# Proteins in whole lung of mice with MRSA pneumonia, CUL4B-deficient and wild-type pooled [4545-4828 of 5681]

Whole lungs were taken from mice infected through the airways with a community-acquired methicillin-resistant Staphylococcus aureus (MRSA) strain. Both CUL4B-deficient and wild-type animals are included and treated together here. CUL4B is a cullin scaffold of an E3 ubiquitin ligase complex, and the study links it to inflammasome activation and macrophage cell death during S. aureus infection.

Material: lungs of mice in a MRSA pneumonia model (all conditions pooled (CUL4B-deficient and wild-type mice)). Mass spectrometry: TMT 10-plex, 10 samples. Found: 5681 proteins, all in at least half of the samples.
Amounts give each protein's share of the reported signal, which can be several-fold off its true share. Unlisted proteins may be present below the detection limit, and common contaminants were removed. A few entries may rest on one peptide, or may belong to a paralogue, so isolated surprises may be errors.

gene,accession,protein_name,amount (ppm)
Serpina7,Q3UEL9,Thyroxine-binding globulin,9.9
Plekha5,A0A0N4SUU0,"Pleckstrin homology domain-containing, family A member 5",9.9
Agtrap,Q9WVK0,Type-1 angiotensin II receptor-associated protein,9.9
Recql,E9Q3N0,ATP-dependent DNA helicase,9.9
Dgka,O88673,Diacylglycerol kinase alpha,9.9
Cebpb,P28033,CCAAT/enhancer-binding protein beta,9.9
Trip12,A0A087WNZ7,E3 ubiquitin-protein ligase TRIP12,9.8
Thoc6,D3Z132,THO complex subunit 6 homolog,9.8
Aox2,Q5SGK3,Aldehyde oxidase 2,9.8
Ccm2,F7AVU1,Cerebral cavernous malformations protein 2 homolog,9.8
Vill,G5E8H0,Villin-like protein,9.8
Thnsl1,Q8BH55,Threonine synthase-like 1,9.8
Flad1,Q8R123,FAD synthase,9.8
Emc3,Q99KI3,ER membrane protein complex subunit 3,9.8
Rmdn2,Q8BSE0,Regulator of microtubule dynamics protein 2,9.8
Ccr1,P51675,C-C chemokine receptor type 1,9.8
Pgpep1,Q9ESW8,Pyroglutamyl-peptidase 1,9.8
Mmp25,Q3U435,Matrix metalloproteinase-25,9.8
Fas,A0A494BBP5,Apo-1 antigen,9.8
Phf24,Q80TL4,PHD finger protein 24,9.8
Mrpl2,B1B1D8,"39S ribosomal protein L2, mitochondrial",9.8
Daglb,Q91WC9,Diacylglycerol lipase-beta,9.7
Ube2g2,P60605,Ubiquitin-conjugating enzyme E2 G2,9.7
Cyp4f18,A0A1D5RLD0,"Cytochrome P450, family 4, subfamily f, polypeptide 18",9.7
Srpk2,A0A0R4J124,SRSF protein kinase 2,9.7
Osbpl10,S4R1M9,Oxysterol-binding protein-related protein 10,9.7
Kif21a,E9Q0J5,Kinesin-like protein KIF21A,9.6
Mkrn1,F6WPC3,E3 ubiquitin-protein ligase makorin-1,9.6
Szrd1,A2AA85,SUZ domain-containing protein 1,9.6
Emsy,A0A0U1RPW3,BRCA2-interacting transcriptional repressor EMSY,9.6
Commd5,Q8R395,COMM domain-containing protein 5,9.6
Tsc22d2,E9Q7M2,TSC22 domain family protein 2,9.6
Aass,Q99K67,"Alpha-aminoadipic semialdehyde synthase, mitochondrial",9.6
Pcmtd1,P59913,Protein-L-isoaspartate O-methyltransferase domain-containing protein 1,9.6
Atp6ap1,Q9R1Q9,V-type proton ATPase subunit S1,9.6
Ormdl2,Q9CQZ0,ORM1-like protein 2,9.6
Fuca1,Q99LJ1,Tissue alpha-L-fucosidase,9.6
Rab29,E9QLQ7,Ras-related protein Rab,9.6
Frrs1,A0A0G2JFP4,Ferric-chelate reductase 1,9.6
Gpatch11,A0A0R4J215,Coiled-coil domain-containing protein 75,9.6
Ebp,P70245,"3-beta-hydroxysteroid-Delta(8),Delta(7)-isomerase",9.5
Cdk13,Q69ZA1,Cyclin-dependent kinase 13,9.5
Rusf1,A0A0R4J0B5,RUS family member 1,9.5
Gipc1,Q9Z0G0,PDZ domain-containing protein GIPC1,9.5
Olr1,E0CXW6,Oxidized low-density lipoprotein receptor 1,9.5
Mndal,D0QMC3,Myeloid cell nuclear differentiation antigen-like protein,9.5
Acaa1b,Q8VCH0,"3-ketoacyl-CoA thiolase B, peroxisomal",9.5
Endog,O08600,"Endonuclease G, mitochondrial",9.5
Maea,Q4VC33,E3 ubiquitin-protein transferase MAEA,9.5
Bod1l,E9Q6J5,Biorientation of chromosomes in cell division protein 1-like 1,9.5
Eif4e2,Q3UUT0,Eukaryotic translation initiation factor 4E type 2,9.5
Pigt,Q8BXQ2,GPI-anchor transamidase component PIGT,9.4
Chek1,G3UYC5,CHK1 checkpoint homolog,9.4
Erich3,F6QRE9,Glutamate rich 3,9.4
Plekhh1,Q80TI1,Pleckstrin homology domain-containing family H member 1,9.4
She,Q8BSD5,SH2 domain-containing adapter protein E,9.4
Fer,P70451,Tyrosine-protein kinase Fer,9.4
Cfhr2,Q4LDF6,Complement factor H-related 2,9.4
Pmvk,D3YXP6,Phosphomevalonate kinase,9.4
Tox4,Q8BU11,TOX high mobility group box family member 4,9.4
Myo5a,Q99104,Unconventional myosin-Va,9.3
Vrk3,Q8K3G5,Serine/threonine-protein kinase VRK3,9.3
Prkd1,Q62101,Serine/threonine-protein kinase D1,9.3
Upf2,A2AT37,Regulator of nonsense transcripts 2,9.3
Ttc9,Q3V038,Tetratricopeptide repeat protein 9A,9.3
Cyth4,Q80YW0,Cytohesin-4,9.3
Tsen34,Q8BMZ5,tRNA-splicing endonuclease subunit Sen34,9.3
Rpl39,P62892,Large ribosomal subunit protein eL39,9.3
Cxcl2,P10889,C-X-C motif chemokine 2,9.3
Pcm1,Q9R0L6,Pericentriolar material 1 protein,9.3
St3gal6,Q8VIB3,"Type 2 lactosamine alpha-2,3-sialyltransferase",9.3
Rnf31,Q924T7,E3 ubiquitin-protein ligase RNF31,9.2
Zmiz1,Q6P1E1,Zinc finger MIZ domain-containing protein 1,9.2
Bcl7b,Q921K9,B-cell CLL/lymphoma 7 protein family member B,9.2
Mboat7,Q8CHK3,Membrane-bound acylglycerophosphatidylinositol O-acyltransferase MBOAT7,9.2
Ift81,O35594,Intraflagellar transport protein 81 homolog,9.2
Ltb4r,O88855,Leukotriene B4 receptor 1,9.2
Vps39,Q8R5L3,Vam6/Vps39-like protein,9.2
Rgl2,Q61193,Ral guanine nucleotide dissociation stimulator-like 2,9.1
Cyb5r4,Q3TDX8,Cytochrome b5 reductase 4,9.1
Pip4p1,F8WHW3,"Phosphatidylinositol-4,5-bisphosphate 4-phosphatase",9.1
Cyp2e1,Q05421,Cytochrome P450 2E1,9.1
2310061I04Rik,F6X1P1,RIKEN cDNA 2310061I04 gene,9.1
Acat3,Q80X81,Acetyl-Coenzyme A acetyltransferase 3,9.1
Commd8,Q9CZG3,COMM domain-containing protein 8,9.1
Ppp3cb,E0CZ78,Serine/threonine-protein phosphatase,9.1
Pdzd11,Q9CZG9,PDZ domain-containing protein 11,9.1
Tbc1d17,I6L974,TBC1 domain family member 17,9.1
Ptprk,P35822,Receptor-type tyrosine-protein phosphatase kappa,9
Cdh11,P55288,Cadherin-11,9
Dock5,B2RY04,Dedicator of cytokinesis protein 5,9
Hmgn3,Q9DCB1,High mobility group nucleosome-binding domain-containing protein 3,9
Smc4,E9Q2X6,Structural maintenance of chromosomes protein,9
Rngtt,Q9DCC1,mRNA-capping enzyme,9
Shroom2,A2ALU4,Protein Shroom2,9
mt-Nd3,P03899,NADH-ubiquinone oxidoreductase chain 3,9
Dr1,Q91WV0,Protein Dr1,9
Ncor1,Q5RIM6,Nuclear receptor corepressor 1,9
Tmem87b,Q8BKU8,Transmembrane protein 87B,9
Fbxo38,Q8BMI0,F-box only protein 38,9
Tubb3,Q9ERD7,Tubulin beta-3 chain,9
Golph3l,H3BJ12,Golgi phosphoprotein 3-like,8.9
Vps26c,O35075,Vacuolar protein sorting-associated protein 26C,8.9
Rabgap1l,A0A0A6YY35,Rab GTPase-activating protein 1-like,8.9
Tspan31,Q9CQ88,Tetraspanin-31,8.9
Ap3s2,Q8BSZ2,AP-3 complex subunit sigma-2,8.9
Swi5,A0A0A0MQ99,DNA repair protein SWI5 homolog,8.9
Traf7,Q922B6,E3 ubiquitin-protein ligase TRAF7,8.9
Ireb2,Q811J3,Iron-responsive element-binding protein 2,8.9
Mthfd2,P18155,"Bifunctional methylenetetrahydrofolate dehydrogenase/cyclohydrolase, mitochondrial",8.9
Cyth2,Q99KH2,Cytohesin-2,8.9
Col3a1,P08121,Collagen alpha-1(III) chain,8.9
Cant1,Q8VCF1,Soluble calcium-activated nucleotidase 1,8.8
Adgrg4,B7ZCD1,Adhesion G-protein-coupled receptor G4,8.8
Itch,Q8C863,E3 ubiquitin-protein ligase Itchy,8.8
Pus7,Q91VU7,Pseudouridylate synthase 7 homolog,8.8
Med18,Q9CZ82,Mediator of RNA polymerase II transcription subunit 18,8.8
Plxnb1,Q8CJH3,Plexin-B1,8.8
Efnb1,P52795,Ephrin-B1,8.8
Morf4l1,A0A087WQB0,Mortality factor 4-like protein 1,8.8
Ndst1,Q3UHN9,Bifunctional heparan sulfate N-deacetylase/N-sulfotransferase 1,8.8
Tnfrsf1b,P25119,Tumor necrosis factor receptor superfamily member 1B,8.8
Fhl2,O70433,Four and a half LIM domains protein 2,8.8
Tyw5,A2RSX7,tRNA wybutosine-synthesizing protein 5,8.8
Rap2b,P61226,Ras-related protein Rap-2b,8.8
Fam91a1,Q3UVG3,Protein FAM91A1,8.8
Tifa,Q793I8,TRAF-interacting protein with FHA domain-containing protein A,8.8
Ndufa8,Q9DCJ5,NADH dehydrogenase [ubiquinone] 1 alpha subcomplex subunit 8,8.7
Dynlt3,P56387,Dynein light chain Tctex-type 3,8.7
Ighv1-80,A0A075B5Y3,Immunoglobulin heavy variable 1-80,8.7
Steep1,Q8VDP2,STING ER exit protein,8.7
Isy1,Q69ZQ2,Pre-mRNA-splicing factor ISY1 homolog,8.7
Scn7a,B1AYL1,Sodium channel protein type 7 subunit alpha,8.7
Elp1,Q7TT37,Elongator complex protein 1,8.7
Stk17b,Q8BG48,Serine/threonine-protein kinase 17B,8.7
Plekha1,D3YU01,Pleckstrin homology domain-containing family A member 1,8.7
Sestd1,Q80UK0,SEC14 domain and spectrin repeat-containing protein 1,8.7
Cept1,D3Z5Y5,Choline/ethanolaminephosphotransferase 1,8.6
Nrxn3,Q6P9K9,Neurexin-3,8.6
Sardh,Q99LB7,"Sarcosine dehydrogenase, mitochondrial",8.6
Selenot,P62342,Thioredoxin reductase-like selenoprotein T,8.6
Rrp1,P56183,Ribosomal RNA processing protein 1 homolog A,8.6
Dennd5a,Q6PAL8,DENN domain-containing protein 5A,8.6
Wdr48,A0A1L1SS76,WD repeat-containing protein 48,8.6
Nudt7,Q99P30,Peroxisomal coenzyme A diphosphatase NUDT7,8.6
Masp1,P98064,Mannan-binding lectin serine protease 1,8.6
Prkce,P16054,Protein kinase C epsilon type,8.6
Xpo4,Q9ESJ0,Exportin-4,8.6
Hemk2,Q6SKR2,Methyltransferase HEMK2,8.5
Akr1c18,Q8K023,Aldo-keto reductase family 1 member C18,8.5
Mrrf,Q9D6S7,"Ribosome-recycling factor, mitochondrial",8.5
Rassf8,Q8CJ96,Ras association domain-containing protein 8,8.5
Fundc2,Q9D6K8,FUN14 domain-containing protein 2,8.5
Gpc4,P51655,Glypican-4,8.4
Mycbpap,A0A668KL73,MYCBP-associated protein,8.4
Rpp30,O88796,Ribonuclease P protein subunit p30,8.4
Mast4,E9QPR4,Non-specific serine/threonine protein kinase,8.4
Casp9,Q8C3Q9,Caspase-9,8.4
Lamtor2,Q9JHS3,Ragulator complex protein LAMTOR2,8.4
Lrrc8c,Q8R502,Volume-regulated anion channel subunit LRRC8C,8.4
Cdk14,E9PVC7,Cyclin-dependent kinase 14,8.4
Chdh,Q8BJ64,"Choline dehydrogenase, mitochondrial",8.4
Rimoc1,Q8BR90,RAB7A-interacting MON1-CCZ1 complex subunit 1,8.4
Tars3,Q8BLY2,"Threonine--tRNA ligase 2, cytoplasmic",8.4
Arhgef17,Q80U35,Rho guanine nucleotide exchange factor 17,8.3
Cwc22,B1AYU7,Pre-mRNA-splicing factor CWC22 homolog,8.3
Cxcr2,P35343,C-X-C chemokine receptor type 2,8.3
Derl2,Q3U957,Derlin,8.2
Abraxas2,Q3TCJ1,BRISC complex subunit Abraxas 2,8.2
Sec16b,Q91XT4,Protein transport protein Sec16B,8.2
Plaat3,Q8R3U1,Phospholipase A and acyltransferase 3,8.2
Ccdc9b,A3KGF9,Coiled-coil domain-containing protein 9B,8.2
Ciao2a,Q9DCL2,Cytosolic iron-sulfur assembly component 2A,8.2
Kifbp,Q6ZPU9,KIF-binding protein,8.2
Gng12,A0A0N4SW28,Guanine nucleotide-binding protein subunit gamma,8.2
Cog1,Q9Z160,Conserved oligomeric Golgi complex subunit 1,8.2
Psmg4,P0C7N9,Proteasome assembly chaperone 4,8.2
Myo1g,Q5SUA5,Unconventional myosin-Ig,8.2
Trappc1,B1ASW6,Trafficking protein particle complex subunit,8.2
Naa20,P61600,N-alpha-acetyltransferase 20,8.2
Gm49373,A0A1L1SV24,"Predicted gene, 49373",8.2
Phf8,Q80TJ7,Histone lysine demethylase PHF8,8.2
Stx2,D3YY94,Syntaxin-2,8.2
Dph1,Q5NCQ5,2-(3-amino-3-carboxypropyl)histidine synthase subunit 1,8.1
Ppp2r5c,Q60996,Serine/threonine-protein phosphatase 2A 56 kDa regulatory subunit gamma isoform,8.1
Fndc3a,F6TLV3,Fibronectin type-III domain-containing protein 3A,8.1
Frg1,P97376,Protein FRG1,8.1
Cfap418,B1AV75,Cilia- and flagella-associated protein 418,8.1
Gca,Q8VC88,Grancalcin,8.1
Gnai1,B2RSH2,Guanine nucleotide-binding protein G(i) subunit alpha-1,8.1
Tpk1,Q9R0M5,Thiamine pyrophosphokinase 1,8.1
Plscr3,Q9JIZ9,Phospholipid scramblase 3,8
Acp5,Q05117,Tartrate-resistant acid phosphatase type 5,8
Chchd10,Q7TNL9,Coiled-coil-helix-coiled-coil-helix domain-containing 10,8
Cic,Q924A2,Protein capicua homolog,8
Slc35a1,F6R7Y0,CMP-sialic acid transporter,8
Gpm6a,P35802,Neuronal membrane glycoprotein M6-a,8
Fgd3,Q3TNB8,"FYVE, RhoGEF and PH domain-containing protein 3",8
Aldoart1,Q9CPQ9,Fructose-bisphosphate aldolase,8
Exosc7,Q9D0M0,Exosome complex exonuclease RRP42,8
Sdc1,E0CYT6,Syndecan-1,7.9
Ebna1bp2,Q9D903,Probable rRNA-processing protein EBP2,7.9
Ipo13,Q8K0C1,Importin-13,7.9
Mtco1,P00397,Cytochrome c oxidase subunit 1,7.9
Dohh,D3Z7J7,Deoxyhypusine hydroxylase,7.9
Ces2e,Q8BK48,Pyrethroid hydrolase Ces2e,7.9
Prcc,Q9EQC8,Papillary Renal Cell carcinoma (Translocation-associated),7.8
Msh2,P43247,DNA mismatch repair protein Msh2,7.8
Dop1b,Q3UHQ6,Protein DOP1B,7.8
Micall2,Q3TN34,MICAL-like protein 2,7.8
Prkar1b,P12849,cAMP-dependent protein kinase type I-beta regulatory subunit,7.8
Pbxip1,Q3TVI8,Pre-B-cell leukemia transcription factor-interacting protein 1,7.8
Tbc1d24,Q3UUG6,TBC1 domain family member 24,7.8
Tmem120a,Q8C1E7,Transmembrane protein 120A,7.8
Eny2,Q9JIX0,Transcription and mRNA export factor ENY2,7.8
Slc2a6,Q3UDF0,"Solute carrier family 2, facilitated glucose transporter member 6",7.8
Cdk4,E9Q9E4,Cyclin-dependent kinase 4,7.8
Pafah1b3,Q61205,Platelet-activating factor acetylhydrolase IB subunit alpha1,7.8
B3glct,Q8BHT6,"Beta-1,3-glucosyltransferase",7.8
Mrps17,Q9CQE3,Small ribosomal subunit protein uS17m,7.8
Rif1,A0A2I3BRD9,Telomere-associated protein RIF1,7.8
Mrpl15,Q9CPR5,Large ribosomal subunit protein uL15m,7.8
Fxyd1,Q9Z239,Phospholemman,7.7
Pkd2,O35245,Polycystin-2,7.7
Arfip2,Q8K221,Arfaptin-2,7.7
Cog5,Q8C0L8,Conserved oligomeric Golgi complex subunit 5,7.7
Ttc5,Q99LG4,Tetratricopeptide repeat protein 5,7.7
Sphk2,Q9JIA7,Sphingosine kinase 2,7.7
9530068E07Rik,A0A0A0MQD4,RIKEN cDNA 9530068E07 gene,7.7
Ypel5,P62700,Protein yippee-like 5,7.7
Cars2,Q8BYM8,"Probable cysteine--tRNA ligase, mitochondrial",7.7
Lss,Q8BLN5,Lanosterol synthase,7.6
Deptor,B2ZRS5,DEP domain-containing mTOR-interacting protein,7.6
Wrnip1,Q91XU0,ATPase WRNIP1,7.6
Tusc1,Q673H1,Tumor suppressor candidate gene 1 protein homolog,7.6
Snx7,Q9CY18,Sorting nexin-7,7.6
Igkv8-19,A0A140T8M4,Immunoglobulin kappa variable 8-19,7.6
Bach1,P97302,Transcription regulator protein BACH1,7.6
Gna13,P27601,Guanine nucleotide-binding protein subunit alpha-13,7.6
Phykpl,Q8R1K4,5-phosphohydroxy-L-lysine phospho-lyase,7.6
Mif4gd,Q3UBZ5,MIF4G domain-containing protein,7.5
Odr4,Q4PJX1,Protein odr-4 homolog,7.5
Sap30bp,Q02614,SAP30-binding protein,7.5
Syn2,Q64332,Synapsin-2,7.5
Bud23,Q9CY21,18S rRNA (guanine-N(7))-methyltransferase,7.5
Wdtc1,Q80ZK9,WD and tetratricopeptide repeats protein 1,7.5
Nfyb,D3Z723,CAAT box DNA-binding protein subunit B,7.5
Usp24,E9PV45,Ubiquitinyl hydrolase 1,7.5
Casp4,P70343,Caspase-4,7.5
Mrpl28,Q9D1B9,Large ribosomal subunit protein bL28m,7.5
Mrpl23,A0A1B0GSZ9,"39S ribosomal protein L23, mitochondrial",7.5
Galnt1,O08912,Polypeptide N-acetylgalactosaminyltransferase 1,7.5
Gpc3,B1ATR5,Glypican-3,7.5
Nt5dc3,Q3UHB1,5'-nucleotidase domain-containing protein 3,7.4
Wdr4,Q9EP82,tRNA (guanine-N(7)-)-methyltransferase non-catalytic subunit WDR4,7.4
Derl1,Q99J56,Derlin-1,7.4
Gm21992,F7BGR7,Predicted gene 21992,7.4
Ap3s1,Q9DCR2,AP-3 complex subunit sigma-1,7.4
Neb,E9Q1W3,Nebulin,7.4
Dst,S4R1P5,Dystonin,7.4
Ngly1,Q9JI78,Peptide-N(4)-(N-acetyl-beta-glucosaminyl)asparagine amidase,7.4
Pld1,Q6NVF2,Phospholipase,7.4
Irf5,F6Z6C6,Interferon regulatory factor 5,7.4
Nrbp2,A0A0R4J002,Nuclear receptor-binding protein 2,7.4
Hgd,O09173,"Homogentisate 1,2-dioxygenase",7.4
Smarcc1,P97496,SWI/SNF complex subunit SMARCC1,7.4
Carm1,Q9WVG6,Histone-arginine methyltransferase CARM1,7.4
Afap1l2,A0A0R4J1L6,Actin filament-associated protein 1-like 2,7.3
Ctif,Q6PEE2,CBP80/20-dependent translation initiation factor,7.3
Igfbp2,P47877,Insulin-like growth factor-binding protein 2,7.3
Lrch3,B2RXP1,DISP complex protein LRCH3,7.3
Mrps11,Q9DCA2,Small ribosomal subunit protein uS11m,7.3
Ahctf1,Q8CJF7,Protein ELYS,7.3
Trim12c,D3Z3L3,Tripartite motif-containing 12C,7.3
Igkv8-30,A0A140T8M3,Immunoglobulin kappa chain variable 8-30,7.3
Tbpl1,P62340,TATA box-binding protein-like 1,7.3
Arglu1,A0A140LIS5,Arginine and glutamate-rich protein 1,7.2
Helz2,A2AS03,Helicase with zinc finger domain 2,7.2
Adprm,Q99KS6,Manganese-dependent ADP-ribose/CDP-alcohol diphosphatase,7.2
Paxip1,A0A0G2JE02,PAX-interacting protein 1,7.2
Fry,E9Q8I9,Protein furry homolog,7.2
Tmcc1,F8WJ98,Transmembrane and coiled-coil domains protein 1,7.2
Brd3,A2AKA9,Bromodomain-containing protein 3,7.2
Aifm2,Q8BUE4,Ferroptosis suppressor protein 1,7.2